Title: Rattus norvegicus Tecr Very-long-chain enoyl-CoA reductase

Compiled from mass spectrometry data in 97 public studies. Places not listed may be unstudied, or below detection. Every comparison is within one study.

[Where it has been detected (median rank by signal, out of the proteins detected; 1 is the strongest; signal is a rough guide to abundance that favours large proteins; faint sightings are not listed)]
atrial cardiomyocytes: rank 310 of 4400 (1 study)
trigeminal ganglion: rank 340 of 4800 (1 study)
R28 cells: rank 330 of 4200 (1 study)
prostate: rank 360 of 3900 (1 study)
cultured neuronal cells: rank 560 of 6300 (1 study)
liver: rank 430 of 3300 (13 studies, middle half 370 to 520)
bone marrow mesenchymal stromal cells: rank 710 of 7300 (1 study)
spinal cord: rank 640 of 5500 (4 studies, 370 to 1200)
INS-1 832/13 cells: rank 550 of 3200 (1 study)
INS-1 cells: rank 730 of 5000 (1 study)
PC12 cells: rank 640 of 3600 (1 study)
C6 cells: rank 410 of 1300 (1 study)
skeletal muscle: rank 600 of 2600 (2 studies, 420 to 780)
glomerulus: rank 940 of 6200 (1 study)
heart primordium: rank 1100 of 7200 (1 study)
primary hepatocytes: rank 610 of 2200 (1 study)
kidney tubules: rank 1000 of 5900 (1 study)
primitive heart tube: rank 1200 of 7100 (1 study)
lung: rank 1000 of 5100 (3 studies, 1000 to 1700)
INS-1E cells: rank 1200 of 6300 (2 studies)
testis: rank 820 of 3000 (4 studies, 450 to 1700)
left ventricle: rank 1100 of 5400 (1 study)
cerebellar white matter: rank 1100 of 4900 (1 study)
medial amygdala: rank 1100 of 4500 (1 study)
muscle: rank 610 of 1400 (1 study)
spleen: rank 850 of 2600 (1 study)
medial prefrontal cortex: rank 1100 of 4500 (1 study)
heart: rank 1100 of 4100 (10 studies, middle half 1100 to 1500)
cerebellum molecular layer: rank 1200 of 5100 (1 study)
brain: rank 990 of 3200 (9 studies, middle half 750 to 1200)
neurointermediate lobe of pituitary: rank 1500 of 7400 (2 studies, 1400 to 1700)
right atrium: rank 1400 of 5700 (1 study)
hippocampus: rank 1200 of 4400 (9 studies, middle half 890 to 1500)
left atrium: rank 1400 of 5600 (1 study)
frontal cortex: rank 1400 of 5800 (2 studies, 1200 to 1700)
thymus: rank 1200 of 3800 (1 study)
cortical neurons: rank 1100 of 3300 (2 studies, 980 to 1200)
heart left ventricle: rank 1100 of 3300 (4 studies, 880 to 1700)
cardiomyocyte-neuron co-culture: rank 970 of 2500 (1 study)
cardiomyocytes: rank 1300 of 4000 (3 studies, 1200 to 2700)
NR8383 cells: rank 1600 of 6000 (1 study)
kidney: rank 1500 of 5100 (5 studies, 1200 to 2400)
neocortex: rank 1300 of 3300 (1 study)
biotube graft: rank 920 of 1600 (1 study)
cardiac fibroblasts: rank 1200 of 2800 (1 study)
lateral septum: rank 1400 of 3800 (1 study)
NR8383 macrophages: rank 860 of 1300 (1 study)
cerebral cortex: rank 1500 of 3900 (1 study)
nucleus accumbens: rank 2000 of 5900 (2 studies, 960 to 3000)
heart ventricle: rank 1200 of 2100 (1 study)
right ventricle: rank 1900 of 5300 (1 study)
astrocytes: rank 1600 of 3700 (1 study)
oligodendrocyte precursor cells: rank 1900 of 3400 (1 study)
Sertoli cells: rank 2500 of 4400 (1 study)
spermatids: rank 2500 of 4200 (1 study)
submandibular gland: rank 2700 of 4700 (1 study)
spermatocytes: rank 2800 of 4300 (1 study)

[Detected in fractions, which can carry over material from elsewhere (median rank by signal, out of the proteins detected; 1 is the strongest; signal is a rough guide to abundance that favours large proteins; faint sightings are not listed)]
spermatids, manchette: rank 110 of 1700 (1 study)
liver, microsomes: rank 240 of 5400 (1 study)
L6 myoblasts, membranes: rank 270 of 6200 (1 study)
INS-1E cells, membranes: rank 420 of 9300 (1 study)
brain, synaptic vesicles: rank 460 of 3200 (1 study)
cultured neurons, membranes: rank 510 of 2300 (1 study)
frontal cortex, synaptosomes: rank 1100 of 6700 (1 study)
hippocampus, synaptoneurosomes: rank 1100 of 3800 (1 study)
INS-1E cells, nucleus: rank 1800 of 9300 (1 study)

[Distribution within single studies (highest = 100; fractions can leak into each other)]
left ventricle 100, right atrium 81, left atrium 78, right ventricle 45
liver 100, skeletal muscle 70, brain 39, testis 36, down to kidney 16
skeletal muscle 100, testis 41, lung 37, kidney 25
fractions of INS-1E cells: membranes 100, whole 32, nucleus 22

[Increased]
angiotumoroids of primary rat breast tumor cells co-cultured with adipose-derived microvascular fragments in low-attachment culture vs spheroids of rat adipose-derived microvascular fragments grown in low-attachment culture; angiotumoroid (tumor cells plus microvascular fragments) vs microvascular fragment spheroid: 1.9-fold (n=4)
colonic epithelial cells isolated from male Wistar Munich rats; bile acid diet (1% w/w, 10 days) vs control diet: 1.4-fold (n=5)

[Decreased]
membrane-enriched fraction of rat L6 myoblast cell line differentiated into myotubes; 7-day myotubes vs undifferentiated myoblasts: 1.3-fold (n=3)
primary cells from DMBA-induced mammary tumours of female Wistar rats, expanded in culture; 3D spheroid culture vs 2D monolayer culture: 1.6-fold (n=5)

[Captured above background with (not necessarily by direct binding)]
anti-HA pull-downs from rat INS-1E cells; Tent5a wild-type pull-down vs uninduced control pull-down: quantified only in Tent5a WT (n=4)
RFP-Trap pull-downs from neonatal rat ventricular myocytes; PDE2A2-mCherry pull-down vs mCherry alone: 2.4-fold (n=3)

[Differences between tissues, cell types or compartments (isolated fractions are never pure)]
Rattus norvegicus brain; synaptic vesicle fraction vs synaptosome fraction: 2.6-fold higher (n=3)
Rattus norvegicus; brain vs liver: 1.8-fold lower (n=3)
femoral bone tissue of rats; defect callus with scaffold vs contralateral bone, diabetic rats, 21 days: 1.8-fold lower (n=4)
Rattus norvegicus INS-1E cells; membrane fraction vs total lysate: 2.5-fold higher (n=3)
Rattus norvegicus INS-1E cells; nucleus vs total lysate: 1.5-fold lower (n=3)
Rattus norvegicus; liver vs brain: 2.4-fold higher (n=8, technical repeats)
heart tissue of rats; right atrium vs right ventricle: 1.7-fold higher (n=3)
Rattus norvegicus; skeletal muscle vs heart: 3.6-fold higher (n=8, technical repeats)
Rattus norvegicus; leg muscle vs kidney: 4.3-fold higher (n=4)
Rattus norvegicus; testis vs liver, both fresh frozen: 1.8-fold lower (n=4)
Rattus norvegicus; testis vs kidney: 1.7-fold higher (n=4)